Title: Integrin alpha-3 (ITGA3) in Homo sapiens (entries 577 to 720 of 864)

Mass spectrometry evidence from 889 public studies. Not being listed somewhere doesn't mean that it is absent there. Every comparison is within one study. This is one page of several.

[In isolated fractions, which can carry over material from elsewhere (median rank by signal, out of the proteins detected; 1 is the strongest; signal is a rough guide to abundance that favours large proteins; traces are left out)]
U2OS cells, mitochondria — no. 410 of 2100 (1 study)
SHEP21N cells, membranes — no. 530 of 3200 (1 study)
MIA PaCa-2 cells, culture medium — no. 420 of 1900 (2 studies, 190 to 640)
ascites, extracellular vesicles — no. 530 of 2900 (1 study)
A549 cells, culture medium — no. 530 of 2900 (2 studies, 130 to 930)
BEAS-2B cells, cytoplasm — no. 610 of 3800 (1 study)
RPE1 cells, chromatin — no. 690 of 4600 (1 study)
LNCaP cells, extracellular vesicles — no. 680 of 3800 (1 study)
MDA-MB-231 cells, culture medium — no. 570 of 2700 (3 studies, 180 to 790)
HCT116 cells, mitochondria — no. 580 of 2700 (1 study)
fibroblasts, mitochondria-enriched membranes — no. 630 of 3100 (1 study)
AMO-1 cells, cell surface — no. 590 of 2600 (3 studies, 300 to 830)
HBEC34-KT cells, culture medium — no. 820 of 5000 (1 study)
lung adenocarcinoma cell lines, membranes — no. 560 of 2200 (1 study)
MDA-MB-231 cells, cytosol — no. 790 of 4200 (1 study)
ASC52telo cells, extracellular vesicles — no. 750 of 3700 (1 study)
engineered vascular tissue, soluble extract — no. 1100 of 8100 (1 study)
AC16 cells, extracellular vesicles — no. 580 of 2000 (1 study)
myotubes, culture medium — no. 670 of 2500 (1 study)
cerebral cortex, microvessels — no. 1100 of 6100 (1 study)
fibroblasts, nucleus (Homo sapiens with Murine respirovirus) — no. 1100 of 6600 (1 study)
pancreatic ductal adenocarcinoma cells, secretome — no. 790 of 3100 (1 study)
umbilical vein endothelial cells, mitochondria — no. 770 of 2900 (1 study)
fibroblasts, nucleus — no. 1200 of 6600 (1 study)
HCT116 cells, cytoplasm — no. 780 of 2700 (1 study)
LAPC-4 cells, extracellular vesicles — no. 1200 of 5600 (1 study)
cancer-associated fibroblasts, culture medium — no. 1100 of 4100 (1 study)
SW480 cells, culture medium — no. 1300 of 5100 (1 study)
nasal epithelial cells, mucus — no. 1200 of 4000 (1 study)
bronchial epithelial cells, mucus — no. 1200 of 4000 (1 study)
iPSC-derived cardiac fibroblast matrix, decellularized extracellular matrix — no. 1500 of 5700 (1 study)
IMR-90 cells, insoluble fraction — no. 1900 of 7300 (1 study)

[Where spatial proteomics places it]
plasma membrane — U2OS cells, MRC-5 cells, fibroblasts, HFFF2 cells, SGBS preadipocytes, iNeurons, CFBE41o- cells, A549 cells

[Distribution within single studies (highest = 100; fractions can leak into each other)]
kidney cancer cell lines 100, thyroid cancer cells 92, central nervous system cancer cell lines 84, autonomic ganglia cancer cell lines 71, down to haematopoietic and lymphoid cancer cell lines 7
hCMEC/D3 cells plasma membrane 100, hCMEC/D3 cells crude membranes 57, HBMEC/ciB cells plasma membrane 22, HBMEC/ciB cells crude membranes 13
HCC1937 cells 100, BT-549 cells 78, HCC1954 cells 52, HCC70 cells 46, down to SK-BR-3 cells 21
HCC1143 cells 100, HCC38 cells 84, BT-20 cells 61, MDA-MB-157 cells 44, down to CAL-51 cells 18
MDA-MB-231 cells 100, HCC1937 cells 58, BT-549 cells 52, MDA-MB-453 cells 33, down to HCC1599 cells 22
hepatic stellate cells 100, liver sinusoidal endothelial cells 30
foreskin fibroblasts 100, induced pluripotent stem cells 10, embryoid bodies 8
foreskin fibroblasts 100, embryoid bodies 31, embryonic stem cells 26
foreskin fibroblasts 100, embryoid bodies 31, embryonic stem cells 30
ACHN cells 100, A-498 cells 72, Caki-2 cells 65, Caki-1 cells 41, down to ECRF24 cells 13
RPMI-7951 cells 100, A375 cells 27, SH-4 cells 13, G-361 cells 4, down to SK-MEL-1 cells 2
TALL-104 cells 100, CCRF-HSB-2 cells 89, CCRF-CEM cells 66, PEER cells 44, down to ALL-SIL cells 5
MDA-MB-231 cells extracellular vesicles 100, MDA-MB-453 cells extracellular vesicles 24, MCF7 cells extracellular vesicles 19, ZR-75 cells extracellular vesicles 10
SU.86.86 cells 100, KYSE-270 cells 54, TT cells 19, COR-L24 cells 5
PNT2 cells membranes 100
iPSC-derived endothelial cells 100, HUVEC 17, induced pluripotent stem cells 2
fractions of trophectoderm stem cells: extracellular vesicles 100, nanovesicles 3, whole 1
CAL-33 cells 100, SK-N-AS cells 95, Jurkat cells 12, HEK293T cells 8
RPE1 cells 100, U2OS cells 32, HCT116 cells 17, HEK293T cells 3
HLF cells 100, HLE cells 91, SNU-387 cells 59, PH5CH hepatocytes 29, down to Huh7 cells 1
A431 cells 100, LPS141 cells 63, SK-MEL-147 cells 49, BLM cells 33, down to Jurkat cells 1
SW1990 cells 100, Panc 10.05 cells 52, PANC-1 cells 31, HPAC cells 29, down to MIA PaCa-2 cells 13
GAMG cells 100, A549 cells 50, U2OS cells 16, MCF7 cells 8, down to Jurkat cells 1
HLF cells 100, HLE cells 91, SNU-387 cells 59, PH5CH-LTm cells 34, down to Huh7 cells 1
NCI-H1975 cells culture medium 100, NCI-H1437 cells culture medium 70, NCI-H23 cells culture medium 24
GIN31 cells 100, GIN8 cells 38, astrocytes 34, GIN28 cells 15
GIN31 cells membranes 100, GIN8 cells membranes 82, astrocytes membranes 47, GIN28 cells membranes 33
CaOV3 cells 100, SK-OV-3 cells 77, JHOC-5 cells 45, KURAMOCHI cells 28, down to OVSAHO cells 3
fractions of DiFi cells: extracellular vesicles 100, heavy extracellular vesicles 35
MDA-MB-231 cells 100, MCF10A cells 52, BT-549 cells 18
fractions of MDA-MB-231 cells: small extracellular vesicles 100, large extracellular vesicles 97, motile vesicles 74, blebbisomes 45

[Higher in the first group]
human 1BR3-hTERT immortalized fibroblasts; 6 Gy irradiation (48 h) vs untreated, in PBRM1 knockout cells: 1.4× (n=2)
human A549 lung adenocarcinoma cells; dexamethasone (1 µM, 48 h) vs untreated: 1.7× (n=4)
human A549 lung carcinoma cells; cisplatin vs dimethylformamide vehicle: 1.7× (n=5)
human A549-ACE2 cells; SARS-CoV-2 infection (24 h) vs mock: 2.1× (n=4)
human A673 Ewing sarcoma cells with doxycycline-inducible EWSR1-FLI1 shRNA; doxycycline-induced EWSR1-FLI1 knockdown vs untreated: 3× (n=3)
extracellular vesicles isolated from human amniotic fluid; term vs second trimester gestation: 2× (n=6)
human ASC/TERT1 adipose-derived mesenchymal stem cells carrying an empty vector; osteogenic induction for 14 days vs growth medium (day 0), mock control cells: 2.2× (n=3)
differentiated epithelial cells of human colon organoids grown in vitro vs stem cells of human colon organoids grown in vitro; differentiated cells vs stem cells: 1.7× (n=3)
primary human coronary artery endothelial cells cultured for 7 days; 1% O2 vs 20% O2 for 7 days: 2.4× (n=5)
cultured human cells; STM METTL3 inhibitor vs DMSO: 1.4× (n=4)
extracellular matrix purified from cultured human dermal fibroblasts with inducible shRNA, treated with sorbitol; doxycycline-induced anti-PRSS35 shRNA vs anti-PRSS35 shRNA without doxycycline (DMSO): 3.9× (n=3)
microdissected parenchymal regions of pancreas from pancreatic ductal adenocarcinoma patients; neoplastic parenchyma vs histologically healthy acinar parenchyma: 4.5× (n=9)
conditioned medium of patient-derived human glioblastoma cell lines MGG4, MGG6 and MGG8; differentiated glioma cells vs glioma stem-like cells: quantified only in differentiated cells (n=3)
human GSC456 glioblastoma stem cells; YRDC knockdown vs control knockdown, both in high threonine medium: 2.6× (n=4)
human H1688 small cell lung cancer cells stably expressing ZsGreen; ADAM12S overexpression vs ZsGreen control: 1.7× (n=3)
human HEK293 cells; COX6B1 knockout vs wild type: 1.6× (n=3)
human HEK293 cells; ATP5F1B knockout vs wild type: 4.7× (n=3)
human Hep3B hepatoma cells with endogenous PNPLA3 (HiBiT-tagged); PNPLA3-I148M vs wild-type PNPLA3, both treated with oleic acid for 16 h: 1.6× (n=8)
differentiated human HepaRG hepatocyte-like cells; high-dose deoxynivalenol vs DMSO vehicle: 1.9× (n=4)
3D spheroids of primary human hepatocytes; serum-free substitute vs fetal bovine serum at seeding, 3 weeks culture: quantified only in Serum-free week 3 (n=4)
human HT29 colorectal cancer cells; PHD2 and GSTP1 double knockout vs control: 2.3× (n=3)
induced hepatocytes differentiated from human iPSCs in culture vs human induced pluripotent stem cells; induced hepatocytes vs iPSCs, both control: 2.8× (n=5)
human hiPSC-derived Ngn2-induced neurons vs human hiPSCs; Ngn2-induced neurons (18 days) vs hiPSCs: 15× (n=2)
human iPSC-derived cells carrying doxycycline-inducible NGN2, cultured feeder-free; day 14 of neuronal induction vs undifferentiated iPSCs: 2.3× (n=3)
human iPSC-derived cardiomyocytes; day 60 vs day 5 of maturation, wild type: 6.3× (n=3)
human iPSC-derived cardiomyocytes; day 60 vs day 5 of maturation, cTnC D65A mutant: 25× (n=3)
human iPSC-derived endothelial cells vs human induced pluripotent stem cells; iPSC-derived endothelial cells (day 21) vs undifferentiated iPSCs: 44× (n=3)
human induced pluripotent stem cells differentiated into keratinocytes in culture; day 17 of differentiation vs day 0: 3.4× (n=5)
human induced pluripotent stem cells differentiated into keratinocytes in culture; passage 0 vs day 17 of differentiation: 2.3× (n=5)
human KOLF2.1J iPSCs differentiated into neurons in culture; day 21 of neuronal differentiation vs undifferentiated iPSCs: 1.5× (n=5)
human KOLF2.1J iPSCs differentiated into neurons in culture; day 28 of neuronal differentiation vs undifferentiated iPSCs: 2× (n=5)
human Ff-I01 iPSCs differentiated into hepatocyte-like cells in 2D culture; day 11 of differentiation vs day 0 iPSCs: 3.1× (n=3)
human Ff-I01 iPSCs differentiated into hepatocyte-like cells in 2D culture; day 13 of differentiation vs day 0 iPSCs: 6.8× (n=3)
human Ff-I01 iPSCs differentiated into hepatocyte-like cells in 2D culture; day 17 of differentiation vs day 0 iPSCs: 16× (n=2)
human Ff-I01 iPSCs differentiated into hepatocyte-like cells in 2D culture; day 21 of differentiation vs day 0 iPSCs: 8.6× (n=3)
human K029A melanoma cells; chronic BRAF-inhibitor resistant vs parental, both DMSO-treated: 11× (n=3)
membrane proteins from human lung adenocarcinoma cell lines; CL1-5 cell line vs CL1-0 cell line: 4.7× (n=3)
human MCF7 breast cancer cells; long-term estrogen-deprived (LTED) cells in their own estrogen-free medium vs parental cells in normal medium: 1.6× (n=3)
human MDA-MB-231 breast cancer cells; palbociclib (7 days) vs DMSO, in serum-containing medium: 2.2× (n=2)
human MDA-MB-231 breast cancer cells; palbociclib (7 days) vs DMSO, serum-free medium for the last 24 h: 2.1× (n=3)
serum-free culture medium of human MDA-MB-231 breast cancer cells; palbociclib (7 days) vs DMSO: 2.5× (n=3)
human MDA-MB-231 breast cancer cells vs human MCF-10A breast epithelial cells; MDA-MB-231 triple-negative breast cancer cells vs non-tumorigenic MCF-10A cells: 2× (n=9)
human MDA-MB-231 triple-negative breast cancer cells; radioresistant vs parental (radiosensitive): 2.2× (n=3)
human MIA PaCa-2 pancreatic cancer cells; JPH203 vs untreated: 1.4× (n=3)
human OCI-Ly7 diffuse large B cell lymphoma cells; EZH2 inhibitor vs DMSO: 1.5× (n=4)
human OCI-Ly8 diffuse large B cell lymphoma cells; EZH2 inhibitor vs DMSO: 1.6× (n=4)
human OCI-Ly8 diffuse large B cell lymphoma cells; DOT1L inhibitor plus EZH2 inhibitor vs DMSO: 1.8× (n=4)
pancreatic cells differentiated in vitro from human embryonic stem cell line HUES8; day 59 duct-like organoids vs day 13 pancreatic progenitors: 2.5× (n=3)
human PC3 prostate cancer cells vs human RWPE-1 benign prostate epithelial cells; PC3 prostate cancer cells vs benign RWPE-1 cells, both in MEM: 5.3× (n=3)
human PC-3 prostate cancer cells; β-boswellic acid (50 µM, 48 h) vs untreated: 1.6× (n=3)
human induced pluripotent stem cell-derived retinal pigment epithelium monolayers; 12 h after enzymatic dissociation vs undissociated monolayer: 1.6× (n=3)
human induced pluripotent stem cell-derived retinal pigment epithelium monolayers; 48 h after enzymatic dissociation vs undissociated monolayer: 2.4× (n=3)
human RPE1 cells arrested in G1 with palbociclib; enlarged cells vs contact-inhibited cells, both in palbociclib for 6 days: 1.3× (n=3)
human SH-SY5Y neuroblastoma cells; heterozygous USP7 knockout vs wild type, differentiated: 4.3× (n=3)
human SH-SY5Y neuroblastoma cells; FT671 vs DMSO, undifferentiated: 6× (n=3)
human SH-SY5Y neuroblastoma cells; retinoic acid in 10% FBS for 6 days vs undifferentiated: 2.6× (n=3)
human SUM159 breast cancer cells; MZ1-resistant vs parental: 1.7× (n=4)
human SW1222 colorectal cancer cells; hypoxia vs normoxia, both at pH 7.4: 1.6× (n=3)
human T-5H-FC#1 myxoid liposarcoma model cells transduced with lentiviral shRNA, grown as adherent monolayer cultures; GPX1 shRNA knockdown vs non-targeting control shRNA: 1.8× (n=3)
post-mortem middle temporal lobe grey matter from human donors; late-onset Alzheimer's disease vs age-matched cognitively unimpaired older controls: 1.8× (n=31)
PMA-differentiated human THP-1 macrophages vs human THP-1 cells; PMA-differentiated M0 macrophages vs undifferentiated THP-1 monocytes: quantified only in M0 (n=3)
human naive pluripotent stem cells differentiated in 2D culture toward trophectoderm; 2% DMSO vs N2B27 medium without DMSO: 2.7×
human U2OS osteosarcoma cells; Nutlin-3a (24 h) vs DMSO, in parental cells: 1.6× (n=10)
human U2OS osteosarcoma cells; Nutlin-3a (24 h) vs DMSO, in RFX7 knock-out cells: 1.5× (n=10)

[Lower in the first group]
human 22Rv1 prostate cancer cells vs human RWPE-1 benign prostate epithelial cells; 22Rv1 prostate cancer cells vs benign RWPE-1 cells, both in MEM: 7.3× (n=3)
human A1847 ovarian cancer cells; thalidomide-degrader-resistant vs parental: 2.6× (n=4)
BRAF-inhibitor-resistant human A375R melanoma cells selected with PLX4032; CR-1-31-B (10 nM, 36 h) vs DMSO: 1.7× (n=4)
adrenal gland tissue from children; adrenocortical tumour vs normal adrenal tissue: 1.6× (n=32)
human bone marrow-derived mesenchymal stromal cells expanded in culture; adipogenic differentiation (14 days) vs undifferentiated: 4.6× (n=5)
surgically resected breast tissue from patients with triple-negative breast cancer; triple-negative breast tumor vs matched adjacent non-tumor tissue: 2.1× (n=9)
human BT-549 breast cancer cells vs human MCF-10A breast epithelial cells; BT-549 triple-negative breast cancer cells vs non-tumorigenic MCF-10A cells: 2.7× (n=9)
brain microvessels isolated from post-mortem human cortex; development group (neonates and infants) vs children and adults: 3.5× (n=10)
extracellular vesicles isolated from the interstitium of human colon tissue; colon tumour vs non-tumour mucosa: 2.1× (n=10)
colon tissue from colorectal cancer patients; colorectal cancer tumor vs adjacent normal tissue: 1.8× (n=45)
colorectal adenocarcinoma tissue of colorectal cancer patients vs colonic mucosa of colorectal cancer patients; colorectal adenocarcinoma vs matched benign colonic mucosa: 1.8× (n=15)
conditioned basal media from primary human coronary artery smooth muscle cells; L37AY40A mutant anastellin (30 µM, 24 h) vs untreated: 1.7× (n=3)
cultured human cancer cells carrying mutant p53 R273H; p62 knockdown vs control shRNA: 1.8× (n=2)
cultured human cancer cells carrying mutant p53 R273H; p53 and p62 double knockdown vs control shRNA: 2× (n=2)
human neural stem cells differentiated in culture for 14 days vs human neural stem cells in culture; 14 days of differentiation (PBS) vs undifferentiated: 1.9× (n=3)
human neocortex-derived neuroepithelial stem cell cultures; 30 days of differentiation vs undifferentiated stem cells: 5.7× (n=3)